## Small molecules in liver interstitial fluid of adult mice

Interstitial fluid was spun out of freshly excised, saline-washed liver pieces at low speed through a nylon mesh. The livers came from roughly 12-week-old C57BL/6J;129/SvJ hybrid mice. Polar metabolites in the fluid were measured by HILIC LC-MS. The liver is the main site of glutathione export and of glucose release into the circulation.

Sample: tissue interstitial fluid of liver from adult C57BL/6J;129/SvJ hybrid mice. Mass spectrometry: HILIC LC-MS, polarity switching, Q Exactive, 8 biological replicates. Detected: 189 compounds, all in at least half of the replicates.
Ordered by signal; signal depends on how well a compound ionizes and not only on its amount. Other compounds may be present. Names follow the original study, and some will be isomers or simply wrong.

- Betaine
- Carnitine
- Creatine
- Phosphocholine
- Taurine
- Glutathione
- Glutamine
- Nicotinamide
- Choline
- Proline
- Lactic acid
- CAR 2:0
- Malic acid
- Gluconic acid
- Histidine
- Glycerophosphocholine
- 5-Aminovaleric acid
- Hypoxanthine
- Valine
- CAR 3:0
- Alanine
- Glutamic acid
- Leucine
- Citric acid
- Xanthine
- Glucose
- Inosine
- Phenylalanine
- Threonine
- 2-Phosphoglyceric acid or 3-Phosphoglyceric acid
- 4-Guanidinobutanoic acid
- Deoxycarnitine
- AMP
- Pyroglutamic acid
- Tyrosine
- Thiamine
- Isoleucine
- Methionine
- Glycerophosphoglycerol
- Creatinine
- N6,N6,N6-Trimethyllysine
- CAR 4:0;OH
- Uridine
- Adenosine
- Glutathione disulfide
- Phosphoenolpyruvic acid
- Lysine
- Tryptophan
- Fumaric acid
- Phenol sulfate
- Sarcosine
- beta-Alanine
- Glutarylcarnitine
- S-Adenosylhomocysteine
- Pipecolic acid
- Uric acid
- N-Acetylglutamic acid
- Aminoadipic acid
- N-Acetylhistidine
- N2-Acetylornithine
- Fructose 6-phosphate
- IMP
- Aspartic acid
- Glycerol 3-phosphate
- 4-Hydroxyproline
- Glucose 6-phosphate
- Ornithine
- N-Acetylglutamine
- Dimethylarginine
- Pentose phosphate
- Adenine
- Succinylcarnitine or Methylmalonylcarnitine
- Ureidopropionic acid
- CAR 5:0;OH
- CAR 3:0;DC
- UDP-N-acetylglucosamine
- Uracil
- UMP
- Dihydroxyacetone phosphate or Glyceraldehyde 3-phosphate
- GMP
- Glycine
- Citrulline
- 5'-Methylthioadenosine
- Succinyladenosine
- Pantothenic acid
- Adenylosuccinic acid
- UDP-glucose
- N-Acetylserine
- Guanidinosuccinic acid
- Cysteinylglycine
- CAR 4:0
- Asparagine
- ADP
- Ophthalmic acid
- N6-Acetyllysine
- Sedoheptulose 7-phosphate
- Glycerophosphoethanolamine
- N-Acetylneuraminic acid
- Hippuric acid
- 4-Hydroxyphenyllactic acid
- gamma-Glutamylvaline
- CDP-ethanolamine
- Phosphoethanolamine
- N-Acetylhexosamine
- Indoxyl sulfate
- Homocitrulline
- Orotic acid
- 2-Oxoglutaric acid
- N-Acetylmethionine
- N-Acetylaspartic acid
- Guanosine
- CAR 5:0
- S-Adenosylmethionine
- CAR 18:1;OH
- Glycylglycine
- NAD+
- Serine
- Succinic acid
- CoA
- N-Acetylasparagine
- CAR 18:1
- Aconitic acid
- Kynurenine
- Anserine
- CAR 16:0
- gamma-Glutamylproline
- XMP
- CAR 16:0;OH
- Hypotaurine
- Hexanoylglycine
- FAD
- N-Acetylhexosamine phosphate
- Xanthosine
- CAR 16:1;OH
- Pseudouridine
- Cystathionine
- Orotidine
- CAR 18:2
- CDP-choline
- Indole-3-lactic acid
- Glycerophosphoinositol
- N-Acetylarginine
- Nicotinamide riboside
- ATP
- UDP
- CAR 18:0
- Hexosamine phosphate
- N-Acetylphenylalanine
- CAR 16:1
- CAR 14:1;OH
- gamma-Glutamylcysteine
- gamma-Glutamylglutamic acid
- GDP-glucose
- Homoarginine
- NADP+
- 3-Hydroxytrimethyllysine
- CAR 16:2;OH
- CAR 14:1
- epsilon-(gamma-Glutamyl)lysine
- gamma-Glutamylglycine
- Dihydroorotic acid
- Kynurenic acid
- CAR 14:2
- GDP-fucose
- Guanine
- CAR 16:2
- Cyclic ADP-ribose
- gamma-Glutamylphenylalanine
- CMP
- 4-Hydroxyphenylpyruvic acid
- Argininosuccinic acid
- NMN
- GDP
- Methionine sulfoxide
- NADH
- N-Formylkynurenine
- Cysteinylglycine disulfide
- Homocysteine
- AICAR
- N-Carbamoylaspartic acid
- S-(2-Succinyl)cysteine
- S-Succinylglutathione
- ADP-ribose
- Hexanoylglutamine
- N-Acetylaspartylglutamic acid
- gamma-Glutamylglutamine
- NADPH
- beta-Citrylglutamic acid
- cAMP

Betaine, a product of choline oxidation in the liver, heads the list, followed by carnitine. Because the liver is rich in blood, part of the fluid is likely plasma.